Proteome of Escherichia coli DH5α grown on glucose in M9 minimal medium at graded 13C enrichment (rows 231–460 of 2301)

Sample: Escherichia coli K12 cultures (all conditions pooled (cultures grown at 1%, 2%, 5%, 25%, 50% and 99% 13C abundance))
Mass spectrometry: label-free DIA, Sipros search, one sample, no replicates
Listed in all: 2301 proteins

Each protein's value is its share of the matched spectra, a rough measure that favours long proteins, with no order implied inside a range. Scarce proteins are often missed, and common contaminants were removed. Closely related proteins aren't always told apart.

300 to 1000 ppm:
accA Acetyl-coenzyme A carboxylase carboxyl transferase subunit alpha
accC Biotin carboxylase
aceB Malate synthase A
ackA Acetate kinase
acrA Multidrug efflux pump subunit AcrA
acrB Multidrug efflux pump subunit AcrB
acs Acetyl-coenzyme A synthetase
acuI Probable acrylyl-CoA reductase AcuI
adk Adenylate kinase
aldB Aldehyde dehydrogenase B
amn AMP nucleosidase
apt Adenine phosphoribosyltransferase
argD Acetylornithine/succinyldiaminopimelate aminotransferase
argH Argininosuccinate lyase
argS Arginine--tRNA ligase
aroA 3-phosphoshikimate 1-carboxyvinyltransferase
artI Putative ABC transporter arginine-binding protein 2
asnA Aspartate--ammonia ligase
asnC Regulatory protein AsnC
bamB Outer membrane protein assembly factor BamB
bamC Outer membrane protein assembly factor BamC
bcp Peroxiredoxin Bcp
bglA 6-phospho-beta-glucosidase BglA
bglX Periplasmic beta-glucosidase
btuE Thioredoxin/glutathione peroxidase BtuE
can Carbonic anhydrase 2
carA Carbamoyl phosphate synthase small chain
cbpA Curved DNA-binding protein
cfa Cyclopropane-fatty-acyl-phospholipid synthase
clpA ATP-dependent Clp protease ATP-binding subunit ClpA
clpX ATP-dependent Clp protease ATP-binding subunit ClpX
cnoX Chaperedoxin
cpxR Transcriptional regulatory protein CpxR
crp DNA-binding transcriptional dual regulator CRP
crr PTS system glucose-specific EIIA component
cysN Sulfate adenylyltransferase subunit 1
cysP Thiosulfate-binding protein
cysS Cysteine--tRNA ligase
dacA D-alanyl-D-alanine carboxypeptidase DacA
dacC D-alanyl-D-alanine carboxypeptidase DacC
dcp Dipeptidyl carboxypeptidase
deaD ATP-dependent RNA helicase DeaD
degP Periplasmic serine endoprotease DegP
degQ Periplasmic pH-dependent serine endoprotease DegQ
deoA Thymidine phosphorylase
deoC Deoxyribose-phosphate aldolase
dhaK PEP-dependent dihydroxyacetone kinase, dihydroxyacetone-binding subunit DhaK
dhaM PEP-dependent dihydroxyacetone kinase, phosphoryl donor subunit DhaM
dld Quinone-dependent D-lactate dehydrogenase
efeO Iron uptake system component EfeO
entE Enterobactin synthase component E
fabA 3-hydroxydecanoyl-[acyl-carrier-protein] dehydratase
fabF 3-oxoacyl-[acyl-carrier-protein] synthase 2
fabH Beta-ketoacyl-[acyl-carrier-protein] synthase III
fabI Enoyl-[acyl-carrier-protein] reductase [NADH] FabI
fabZ 3-hydroxyacyl-[acyl-carrier-protein] dehydratase FabZ
feoB Fe(2+) transporter FeoB
ffh Signal recognition particle protein
fhuE Hydroxamate siderophore receptor FhuE
fiu Catecholate siderophore receptor Fiu
fkpA FKBP-type peptidyl-prolyl cis-trans isomerase FkpA
flu Antigen 43
folD Bifunctional protein FolD
folE GTP cyclohydrolase 1
frmA S-(hydroxymethyl)glutathione dehydrogenase
ftsY Signal recognition particle receptor FtsY
fumA Fumarate hydratase class I, aerobic
fumC Fumarate hydratase class II
gabD Succinate-semialdehyde dehydrogenase [NADP(+)] GabD
gabT 4-aminobutyrate aminotransferase GabT
galF UTP--glucose-1-phosphate uridylyltransferase
galU UTP--glucose-1-phosphate uridylyltransferase
gatY D-tagatose-1,6-bisphosphate aldolase subunit GatY
gcd Quinoprotein glucose dehydrogenase
ghrB Glyoxylate/hydroxypyruvate reductase B
glcB Malate synthase G
glf UDP-galactopyranose mutase
glgA Glycogen synthase
glgB 1,4-alpha-glucan branching enzyme GlgB
glgC Glucose-1-phosphate adenylyltransferase
glgX Glycogen debranching enzyme
glmM Phosphoglucosamine mutase
glnD Bifunctional uridylyltransferase/uridylyl-removing enzyme
gltI Glutamate/aspartate import solute-binding protein
gltX Glutamate--tRNA ligase
gmhA Phosphoheptose isomerase
gor Glutathione reductase
gpr L-glyceraldehyde 3-phosphate reductase
grxB Glutaredoxin 2
gshB Glutathione synthetase
gss Bifunctional glutathionylspermidine synthetase/amidase
gstB Glutathione S-transferase GstB
hchA Protein/nucleic acid deglycase 1
hcxB Hydroxycarboxylate dehydrogenase B
hdhA 7alpha-hydroxysteroid dehydrogenase
hemL Glutamate-1-semialdehyde 2,1-aminomutase
hflK Modulator of FtsH protease HflK
hflX GTPase HflX
hfq RNA-binding protein Hfq
hisC Histidinol-phosphate aminotransferase
hisD Histidinol dehydrogenase
hisF Imidazole glycerol phosphate synthase subunit HisF
hldE Bifunctional protein HldE
hns DNA-binding protein H-NS
hrpA ATP-dependent RNA helicase HrpA
hslU ATP-dependent protease ATPase subunit HslU
ilvI Acetolactate synthase isozyme 3 large subunit
infC Translation initiation factor IF-3
ispG 4-hydroxy-3-methylbut-2-en-1-yl diphosphate synthase (flavodoxin)
ivy Inhibitor of vertebrate lysozyme
lepA Elongation factor 4
livJ Leu/Ile/Val-binding protein
lpp Major outer membrane lipoprotein Lpp
maeA NAD-dependent malic enzyme
malP Maltodextrin phosphorylase
manA Mannose-6-phosphate isomerase
map Methionine aminopeptidase
metAS Homoserine O-succinyltransferase
metC Cystathionine beta-lyase MetC
metF 5,10-methylenetetrahydrofolate reductase
minD Septum site-determining protein MinD
mipA MltA-interacting protein
modA Molybdate-binding protein ModA
mreB Cell shape-determining protein MreB
mtlD Mannitol-1-phosphate 5-dehydrogenase
murA UDP-N-acetylglucosamine 1-carboxyvinyltransferase
murC UDP-N-acetylmuramate--L-alanine ligase
murE UDP-N-acetylmuramoyl-L-alanyl-D-glutamate--2,6-diaminopimelate ligase
nagA N-acetylglucosamine-6-phosphate deacetylase
narL Nitrate/nitrite response regulator protein NarL
ndh Type II NADH:quinone oxidoreductase
nrdB Ribonucleoside-diphosphate reductase 1 subunit beta
nrdE Ribonucleoside-diphosphate reductase 2 subunit alpha
nuoC NADH-quinone oxidoreductase subunit C/D
nusG Transcription termination/antitermination protein NusG
oppA Periplasmic oligopeptide-binding protein OppA
osmC Peroxiredoxin OsmC
osmY Osmotically-inducible protein Y
otsA Trehalose-6-phosphate synthase
panC Pantothenate synthetase
pdxJ Pyridoxine 5'-phosphate synthase
pepB Peptidase B
pepP Xaa-Pro aminopeptidase
pepQ Xaa-Pro dipeptidase
pepT Peptidase T
pfkB ATP-dependent 6-phosphofructokinase isozyme 2
pgl 6-phosphogluconolactonase
pheA Bifunctional chorismate mutase/prephenate dehydratase
phoP Transcriptional regulatory protein PhoP
pliG Inhibitor of g-type lysozyme
plsB Glycerol-3-phosphate acyltransferase
pncB Nicotinate phosphoribosyltransferase
pntA NAD(P) transhydrogenase subunit alpha
pntB NAD(P) transhydrogenase subunit beta
potD Spermidine/putrescine-binding periplasmic protein
ppiD Periplasmic chaperone PpiD
ppk Polyphosphate kinase
ppsA Phosphoenolpyruvate synthase
prc Tail-specific protease
prfB Peptide chain release factor RF2
proB Glutamate 5-kinase
ptsH Phosphocarrier protein HPr
ptsP Phosphoenolpyruvate-dependent phosphotransferase system
purB Adenylosuccinate lyase
purF Amidophosphoribosyltransferase
purU Formyltetrahydrofolate deformylase
pyrC Dihydroorotase
rbsA Ribose import ATP-binding protein RbsA
rbsB Ribose import binding protein RbsB
recA Protein RecA
rfbA Glucose-1-phosphate thymidylyltransferase 1
rfbB dTDP-glucose 4,6-dehydratase 1
rhlB ATP-dependent RNA helicase RhlB
rng Ribonuclease G
roxA Ribosomal protein uL16 3-hydroxylase
rplC Large ribosomal subunit protein uL3
rplD Large ribosomal subunit protein uL4
rplJ Large ribosomal subunit protein uL10
rplK Large ribosomal subunit protein uL11
rplM Large ribosomal subunit protein uL13
rplO Large ribosomal subunit protein uL15
rplR Large ribosomal subunit protein uL18
rpmF Large ribosomal subunit protein bL32
rpsC Small ribosomal subunit protein uS3
rpsF Small ribosomal subunit protein bS6
rpsG Small ribosomal subunit protein uS7
rpsH Small ribosomal subunit protein uS8
rpsJ Small ribosomal subunit protein uS10
rpsP Small ribosomal subunit protein bS16
rpsQ Small ribosomal subunit protein uS17
sdhB Succinate dehydrogenase iron-sulfur subunit
secD Protein translocase subunit SecD
selB Selenocysteine-specific elongation factor
selD Selenide, water dikinase
skp Chaperone protein Skp
slyD FKBP-type peptidyl-prolyl cis-trans isomerase SlyD
sodA Superoxide dismutase [Mn]
solA N-methyl-L-tryptophan oxidase
speB Agmatinase
srmB ATP-dependent RNA helicase SrmB
sspA Stringent starvation protein A
sthA Soluble pyridine nucleotide transhydrogenase
sucB Dihydrolipoyllysine-residue succinyltransferase component of 2-oxoglutarate dehydrogenase complex
sufB Iron-sulfur cluster assembly protein SufB
surA Chaperone SurA
tcyJ L-cystine-binding protein TcyJ
tldD Metalloprotease TldD
tolB Tol-Pal system protein TolB
topA DNA topoisomerase 1
treA Periplasmic trehalase
trpS Tryptophan--tRNA ligase
trxB Thioredoxin reductase
upp Uracil phosphoribosyltransferase
uspE Universal stress protein E
uvrB UvrABC system protein B
yajO 1-deoxyxylulose-5-phosphate synthase YajO
yajQ Nucleotide-binding protein YajQ
ybeZ PhoH-like protein
ybiB Uncharacterized protein YbiB
ycaC Probable hydrolase YcaC
ychF Ribosome-binding ATPase YchF
ydbK Probable pyruvate-flavodoxin oxidoreductase
ydgH Protein YdgH
ydiJ D-2-hydroxyglutarate dehydrogenase
yedP Mannosyl-3-phosphoglycerate phosphatase
yfiF Uncharacterized tRNA/rRNA methyltransferase YfiF
ygfZ tRNA-modifying protein YgfZ
yhgF Protein YhgF
yicC Endoribonuclease YicC
ynhG Probable L,D-transpeptidase YnhG